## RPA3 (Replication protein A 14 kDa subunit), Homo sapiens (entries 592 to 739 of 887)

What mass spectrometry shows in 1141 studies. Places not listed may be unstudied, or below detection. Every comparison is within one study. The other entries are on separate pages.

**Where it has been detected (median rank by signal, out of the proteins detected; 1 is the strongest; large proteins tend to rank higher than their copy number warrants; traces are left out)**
naive pluripotent stem cells; #2600 of 4300 (1 study)
JJN-3 cells; #3600 of 8400 (1 study)
H4 neuroglioma cells; #2300 of 3500 (1 study)
LX-2 cells; #3400 of 7300 (2 studies, 1600 to 5200)
placental villi; #2300 of 3200 (1 study)
induced hepatocytes; #3100 of 5900 (1 study)
bronchial epithelial cells (Homo sapiens with Severe acute respiratory syndrome coronavirus 2); #2900 of 5400 (1 study)
hippocampus; #2600 of 4100 (1 study)
premotor cortex; #2400 of 3700 (1 study)
iPSC-derived astrocytes (Homo sapiens with JC polyomavirus); #3500 of 7600 (1 study)
dermal lymphatic endothelial cells; #2700 of 4600 (1 study)
bronchial epithelial cells (Homo sapiens with Severe acute respiratory syndrome-related coronavirus); #3000 of 5400 (1 study)
fibroblasts (Homo sapiens with Murine respirovirus); #3500 of 7300 (1 study)
rectal cancer; #2600 of 4000 (1 study)
intestinal organoid monolayers (Homo sapiens with microbial community); #3200 of 6300 (1 study)
exocrine pancreas; #3100 of 5800 (2 studies, 1800 to 4400)
A549 cells (Homo sapiens with Simian adenovirus Y25 with Severe acute respiratory syndrome coronavirus 2); #3300 of 6400 (1 study)
carotid atherosclerotic plaque; #2700 of 4400 (1 study)
KBM-7 cells; #3600 of 7500 (1 study)
THP-1 macrophages (Homo sapiens with Vaccinia virus); #3500 of 7200 (1 study)
iPSC-derived neural cells; #3700 of 8300 (1 study)
ovarian clear cell carcinoma cells; #3200 of 6100 (1 study)
pancreas; #3300 of 6400 (2 studies, 2800 to 3800)
NCI-H1568 cells; #3500 of 7200 (1 study)
mesenchymal stem cells; #3500 of 7200 (2 studies, 2900 to 4200)
pancreatic stellate cells; #2700 of 4200 (1 study)
esophagus; #3200 of 5900 (2 studies, 3100 to 3400)
MDA-MB-468 cells; #3200 of 5600 (5 studies, 1400 to 3700)
liver sinusoidal endothelial cells; #3500 of 6800 (1 study)
urothelial tumoroids; #2700 of 3800 (1 study)
LM2 cells; #3700 of 7400 (1 study)
K029A cells; #3500 of 6600 (1 study)
choroid plexus organoids; #3400 of 6300 (1 study)
nasal mucosa; #2700 of 4000 (1 study)
fibroblasts (Homo sapiens with Human betaherpesvirus 5); #3600 of 6900 (1 study)
NIH:OVCAR-3 cells; #3000 of 4900 (1 study)
GSC456 glioblastoma stem cells; #3600 of 7000 (1 study)
placenta barrier model; #3700 of 7000 (1 study)
bone marrow mesenchymal stem cells; #2800 of 4000 (1 study)
OKF6/TERT1 cells; #2800 of 4100 (1 study)
substantia nigra; #3100 of 5000 (2 studies, 3000 to 3200)
white matter; #3700 of 6900 (1 study)
kidney tubulointerstitium; #3600 of 6800 (1 study)
blastocyst; #3400 of 5800 (1 study)
oral squamous cell carcinoma; #3100 of 4600 (1 study)
NCI-H292 cells; #3500 of 6000 (1 study)
cultured adipocytes; #3500 of 6000 (1 study)
1BR3-hTERT cells; #3900 of 7400 (1 study)
pancreatic islets; #3800 of 6900 (1 study)
MAST109 cells; #4300 of 8700 (1 study)
kidney cortex; #3700 of 6200 (1 study)
mesangial cells; #3900 of 6800 (1 study)
cultured breast cell line; #4000 of 6900 (1 study)
soleus muscle; #3600 of 5800 (1 study)
MDA-MB-231-LM2 cells; #3600 of 5600 (1 study)
myotubes; #3300 of 4800 (1 study)
jejunal enterocytes; #3800 of 6200 (1 study)
A549-hACE2 cells; #3900 of 6700 (1 study)
Huh7 cells (Homo sapiens with MERS coronavirus); #4000 of 6900 (1 study)
interventricular septum; #3600 of 5400 (1 study)
A549-hACE2 cells (Homo sapiens with Severe acute respiratory syndrome coronavirus 2); #4000 of 6700 (1 study)
Hep3B2.1-7 cells; #4000 of 6600 (1 study)
Mast97 cells; #4600 of 8700 (1 study)
HCCLM3 cells; #3800 of 5800 (1 study)
CD8+ CAR-T cells; #4000 of 6400 (1 study)
iPSC-derived endothelial cells; #4100 of 6700 (1 study)
Huh7 cells (Homo sapiens with SARS coronavirus); #4000 of 6500 (1 study)
trophectoderm-like cells; #4700 of 8600 (1 study)
embryoid bodies; #4300 of 7200 (1 study)
HFFF2 cells; #4200 of 6700 (1 study)
KCNR cells; #4800 of 8700 (1 study)
pericytes (Homo sapiens with Severe acute respiratory syndrome coronavirus 2); #4200 of 6500 (1 study)
pericytes (Homo sapiens with Human immunodeficiency virus 1 with Severe acute respiratory syndrome coronavirus 2); #4300 of 6500 (1 study)
SNU-423 cells; #4300 of 6600 (1 study)
jejunal mucosa; #4300 of 6400 (1 study)
NCI-H929 cells; #5000 of 8500 (1 study)
pancreatic cancer cells; #4300 of 6300 (3 studies, 1900 to 5100)
Flp-In T-REx 293 cells; #5000 of 8300 (1 study)
pericytes; #4500 of 6500 (1 study)
osteosarcoma cells; #4800 of 7100 (1 study)
D283 Med cells; #5800 of 9600 (1 study)
prefrontal cortex; #5700 of 8500 (1 study)
kidney tubular epithelial cells; #6400 of 9200 (1 study)

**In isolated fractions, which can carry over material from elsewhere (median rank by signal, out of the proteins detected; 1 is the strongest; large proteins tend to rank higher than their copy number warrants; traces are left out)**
HEK293 cells, Sarkosyl-soluble fraction; #230 of 3300 (1 study)
naive pluripotent stem cells, chromatin; #460 of 5600 (1 study)
HEK293 cells, nucleus; #270 of 1200 (1 study)
HEK293F cells, cytoplasm; #720 of 5700 (1 study)
THP-1 cells, culture medium; #460 of 2000 (1 study)
RL95-2 cells, extracellular vesicles; #400 of 1400 (1 study)
HEK293F cells, nucleus; #770 of 5100 (1 study)
Caco-2 cells, culture medium; #480 of 2000 (1 study)
HEK293 cells, cytosol; #710 of 3500 (1 study)
Expi293F cells, extracellular vesicles; #650 of 2900 (1 study)
HCT116 cells, cytoplasm; #700 of 3200 (1 study)
KBM-7 cells, chromatin; #770 of 3200 (1 study)
HEK293F cells, cytosol; #760 of 2900 (1 study)
IMR-90 cells, soluble fraction; #1200 of 7100 (1 study)
NGP cells, plasma membrane; #1100 of 5500 (1 study)
HEK293 cells, nucleoplasm; #890 of 3700 (2 studies, 760 to 1000)
PANC-1 cells, culture medium; #820 of 2800 (1 study)
16HBE14o- cells, microvesicles; #970 of 3800 (1 study)
neuroblastoma xenograft, plasma membrane; #1100 of 4400 (1 study)
BLaER1 cells, chromatin; #1100 of 4800 (1 study)
HEK293 cells, chromatin; #1100 of 4500 (1 study)
HEK293 cells, soluble fraction; #1100 of 4300 (1 study)
NBL-S cells, plasma membrane; #1200 of 4800 (1 study)
colorectal cancer organoids, culture medium; #1100 of 3700 (1 study)
SH-SY5Y cells, plasma membrane; #1200 of 4600 (1 study)
HCT116 cells, membranes; #1100 of 3800 (1 study)
NB-EBC1 cells, plasma membrane; #1300 of 5000 (1 study)
IMR-5 cells, plasma membrane; #1300 of 4500 (1 study)
fibroblasts, nucleus; #1900 of 6600 (1 study)
fibroblasts, nucleus (Homo sapiens with Murine respirovirus); #1900 of 6600 (1 study)

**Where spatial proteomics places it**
cytosol (UniProt gives nucleus); iNeurons, HaCaT cells, iPSC-CMs, A549 cells
nucleus; NCI-H1568 cells, NCI-H1975 cells, NCI-H2009 cells, SGBS preadipocytes

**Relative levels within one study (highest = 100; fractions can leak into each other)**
haematopoietic and lymphoid cancer cell lines 100, prostate cancer cell lines 64, biliary tract cancer cell lines 55, bone cancer cell lines 53, down to pleura cancer cell lines 29
induced pluripotent stem cells 100, cortical neurons 37, neural progenitor cells 29
Kupffer cells 100, liver sinusoidal endothelial cells 47, hepatic stellate cells 14
embryoid bodies 100, embryonic stem cells 83, foreskin fibroblasts 54
embryoid bodies 100, embryonic stem cells 92, foreskin fibroblasts 48
U-937 cells 100, RS4;11 cells 91, OCI-AML3 cells 84, MV4-11 cells 84, down to OCI-AML5 cells 30
COR-L24 cells 100, KYSE-270 cells 43, SU.86.86 cells 35, TT cells 30
embryonic stem cells 100, 2102Ep cells 54, foreskin fibroblasts 26
HFE cells 100, MKN cells 72, NUGC cells 40
induced pluripotent stem cells 100, HUVEC 43, iPSC-derived endothelial cells 32
HEK293T cells 100, Jurkat cells 89, SK-N-AS cells 58, CAL-33 cells 41
stromal vascular fraction 100, adipocytes 73, white adipose tissue 44
HEK293T cells 100, RPE1 cells 79, U2OS cells 58, HCT116 cells 50
HLE cells 100, HLF cells 90, SNU-182 cells 73, PH5CH hepatocytes 73, down to Hep3B cells 45
PANC-1 cells 100, Panc 10.05 cells 92, HPAC cells 87, MIA PaCa-2 cells 84, down to AsPC-1 cells 55
HLE cells 100, HLF cells 90, SNU-182 cells 73, PH5CH cells 72, down to Hep3B cells 45
NCI-H23 cells culture medium 100, NCI-H1975 cells culture medium 36, NCI-H1437 cells culture medium 25
PANC-1 cells 100, PANC-1 and stellate cell co-culture 71, pancreatic stellate cells 28
KURAMOCHI cells 100, A2780 cells 93, IGROV1 cells 56, CaOV3 cells 53, down to NIH:OVCAR-3 cells 26
fractions of neural stem cells: nucleus 100, cytosol 37, whole 35

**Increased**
CHIR99021 plus IFN-gamma vs untreated — concentrated conditioned medium of human bone marrow-derived multipotent stromal cells cultured in serum-free medium — 1.7-fold (n=4)
3D culture vs 2D culture — human C3A hepatocellular carcinoma cells — 1.5-fold (n=3)
SARS-CoV-2 infection (24 h) vs mock — human Calu-3 cells — 1.4-fold (n=3)
embryoid bodies vs iPSCs — embryoid bodies differentiated from human hi12 iPSCs vs human hi12 induced pluripotent stem cells — 1.3-fold (n=3)
active eosinophilic esophagitis vs controls without active disease — esophageal biopsies from people — 2.1-fold (n=15)
heat shock vs control — crude chromatin fraction of human HEK293 cells — 1.6-fold (n=3)
Httex1 72Q-GFP vs GFP alone — urea-soluble insoluble fraction of human HEK293 cells transfected with huntingtin exon 1 constructs — 4.1-fold (n=3)
HNF4A DNA-binding domain deletion vs wild type, at day 9 — hepatic progenitor cells (day 9 of differentiation) derived from human embryonic stem cells — 1.6-fold (n=4)
HCMV infection (72 h) vs mock, in wild-type cells — human HFF-1 foreskin fibroblasts — 2-fold (n=4)
HCMV infection (72 h) vs mock, in ZAP knockout cells — human HFF-1 foreskin fibroblasts — 1.6-fold (n=4)
day 1 vs day 0 of neuronal differentiation — H9 human embryonic stem cells differentiating into induced neurons by NGN2 induction — 1.4-fold (n=2)
day 2 vs day 0 of neuronal differentiation — H9 human embryonic stem cells differentiating into induced neurons by NGN2 induction — 1.5-fold (n=2)
day 4 vs day 0 of neuronal differentiation — H9 human embryonic stem cells differentiating into induced neurons by NGN2 induction — 2-fold (n=2)